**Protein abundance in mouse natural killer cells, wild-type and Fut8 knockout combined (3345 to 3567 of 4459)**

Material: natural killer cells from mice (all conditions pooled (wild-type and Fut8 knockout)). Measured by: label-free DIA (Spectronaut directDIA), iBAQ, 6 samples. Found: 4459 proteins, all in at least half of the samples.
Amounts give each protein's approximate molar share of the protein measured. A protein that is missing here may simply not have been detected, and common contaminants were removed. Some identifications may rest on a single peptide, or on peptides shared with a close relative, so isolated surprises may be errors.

gene	amount (ppm)	found_in
Tor1aip2	6.5	6/6
Dph7	6.5	6/6
Dhps	6.5	6/6
Prpf18	6.5	6/6
Nde1	6.5	6/6
Serpinc1	6.5	6/6
Znf598	6.4	6/6
Pdf	6.4	6/6
C1galt1c1	6.4	6/6
Dctn5	6.4	6/6
Dhx37	6.4	6/6
Natd1	6.4	6/6
Nudt7	6.4	6/6
Rbm6	6.4	6/6
Timm21	6.3	6/6
Alg3	6.3	6/6
Kif21b	6.3	6/6
Sp140	6.3	6/6
Bcr	6.3	6/6
Ndufaf4	6.3	6/6
Rabl6	6.2	6/6
Rif1	6.2	6/6
Gpalpp1	6.2	6/6
Gcnt1	6.2	6/6
Mfsd5	6.2	6/6
Hdgfl2	6.2	6/6
Dpy19l1	6.2	6/6
Klra8	6.2	6/6
Dcaf5	6.2	6/6
Pgs1	6.2	6/6
Tbck	6.2	6/6
Itgb7	6.2	6/6
Soat1	6.2	6/6
Ttpal	6.2	6/6
Ttc4	6.1	6/6
Prmt6	6.1	6/6
Ring1	6.1	6/6
Macrod1	6.1	6/6
Avl9	6.1	6/6
Rpusd2	6.1	6/6
Rps6kb1	6.1	6/6
Lrrc1	6.1	6/6
Mettl2	6.1	6/6
Plpp6	6	6/6
Mpi	6	6/6
Haus5	6	6/6
Ccnd3	6	6/6
Katnb1	6	6/6
Helb	6	6/6
Slc7a6os	6	6/6
Ctbs	5.9	6/6
Ppip5k2	5.9	6/6
Rmnd5a	5.9	6/6
Gle1	5.9	6/6
Vhl	5.9	6/6
Pdcl	5.9	6/6
Smg8	5.9	6/6
Ctu1	5.9	6/6
Daxx	5.9	6/6
Kyat3	5.8	6/6
Cracdl	5.8	6/6
Rmc1	5.8	6/6
Letmd1	5.8	6/6
Atf2	5.8	6/6
Mia3	5.8	6/6
Dennd1c	5.8	6/6
Tuba8	5.8	6/6
Slc9a1	5.8	6/6
Slc27a6	5.8	6/6
Med24	5.8	6/6
Cdk13	5.8	6/6
Ercc6l	5.7	6/6
Trappc6a	5.7	6/6
Minpp1	5.7	6/6
Uxs1	5.7	6/6
Coa6	5.7	6/6
Brd3	5.7	6/6
Ripk2	5.7	6/6
Haus6	5.7	6/6
Ddx51	5.7	6/6
Ddx10	5.7	6/6
Smyd2	5.6	6/6
Kif4	5.6	6/6
Erlec1	5.6	6/6
Haus3	5.6	6/6
Ppp1r12c	5.6	6/6
Fdft1	5.6	6/6
Clk3	5.6	6/6
Chchd5	5.6	6/6
Ergic2	5.5	6/6
Cyb5r4	5.5	6/6
Tmem222	5.5	6/6
Gimap3	5.5	6/6
Fsaf1	5.5	6/6
Gps2	5.5	6/6
Parp12	5.5	6/6
Gipc2	5.5	6/6
Gsdme	5.5	6/6
Pitpnm1	5.5	6/6
Itga2	5.5	6/6
Mrpl52	5.5	6/6
Mlst8	5.5	6/6
Eya3	5.5	6/6
Selplg	5.5	6/6
Ylpm1	5.5	6/6
Cactin	5.4	6/6
Smn1	5.4	6/6
Gde1	5.4	6/6
Arfgef2	5.4	6/6
Cep97	5.4	6/6
Hic2	5.4	6/6
Ercc1	5.4	6/6
Dido1	5.4	6/6
Znf330	5.4	6/6
Bcs1l	5.4	6/6
Chmp7	5.4	6/6
Q9D7E4	5.4	6/6
Fut11	5.3	6/6
Ndufaf5	5.3	6/6
Ankmy2	5.3	6/6
Tor1a	5.3	6/6
Galnt12	5.3	6/6
Casp6	5.3	6/6
Ccdc51	5.3	6/6
Scyl3	5.3	6/6
Tbc1d8b	5.3	6/6
Afg3l1	5.3	6/6
Mettl13	5.3	6/6
Q3TTL0	5.2	6/6
Smpd1	5.2	6/6
Cdca8	5.2	6/6
Terf2ip	5.2	6/6
Fyttd1	5.2	6/6
Champ1	5.2	6/6
Aagab	5.2	6/6
Opa3	5.2	6/6
Rdh14	5.2	6/6
Brap	5.2	6/6
Polr2m	5.2	6/6
LRWD1	5.1	6/6
Dph1	5.1	6/6
Itgax	5.1	6/6
Q8C5K5	5.1	6/6
Kif22	5.1	6/6
Ano10	5.1	6/6
Mcm3ap	5.1	6/6
Jup	5.1	6/6
Hdac6	5.1	6/6
Aldh6a1	5	6/6
Angel2	5	6/6
Ifnar1	5	6/6
Mgat4a	5	6/6
Sirt3	5	6/6
Nanp	5	6/6
Iba57	5	6/6
Spry4	5	6/6
Ksr1	5	6/6
Ltn1	5	6/6
Gnl3l	5	6/6
Gemin6	5	6/6
Nusap1	5	6/6
Atp6v1e2	5	6/6
Scaf4	4.9	6/6
Birc2	4.9	6/6
Sord	4.9	6/6
Pcbp2	4.9	6/6
Ccnl2	4.9	6/6
Thada	4.9	6/6
Borcs6	4.9	6/6
Ube2o	4.9	6/6
Gdpgp1	4.9	6/6
Tmem68	4.9	6/6
Cbx4	4.9	6/6
Fhip2a	4.9	6/6
0610012G03Rik	4.9	6/6
Sfr1	4.9	6/6
Snap47	4.9	6/6
Tex2	4.9	6/6
Mtmr9	4.8	6/6
Serpina3j	4.8	6/6
Mon1b	4.8	6/6
Ing5	4.8	6/6
Galnt6	4.8	6/6
Wac	4.8	6/6
Blvrb	4.8	6/6
Tox4	4.8	6/6
Ammecr1l	4.8	6/6
Wdr45b	4.8	6/6
Znf830	4.7	6/6
Polr3d	4.7	6/6
Mindy1	4.7	6/6
Med4	4.7	6/6
Chaf1a	4.7	6/6
Tcn2	4.7	6/6
Znf800	4.7	6/6
Lsm10	4.6	6/6
Rad1	4.6	6/6
Slc11a2	4.6	4/6
Pfn3	4.6	6/6
Tbp	4.6	6/6
Abcc1	4.6	6/6
Sike1	4.6	6/6
Rps6ka4	4.6	6/6
Med20	4.6	6/6
Arb2a	4.6	6/6
Dgat1	4.6	6/6
Smim12	4.6	6/6
Nop53	4.6	6/6
Rsf1	4.6	6/6
Timeless	4.6	6/6
Sh3kbp1	4.5	6/6
Mideas	4.5	6/6
Rmdn3	4.5	6/6
Gtf3c4	4.5	6/6
Ddx31	4.5	6/6
Mob3c	4.5	6/6
Rpap1	4.5	6/6
Chd1l	4.4	6/6
Smim8	4.4	6/6
Upf2	4.4	6/6
Dennd11	4.4	6/6
Ube3c	4.4	6/6
Mocs3	4.4	6/6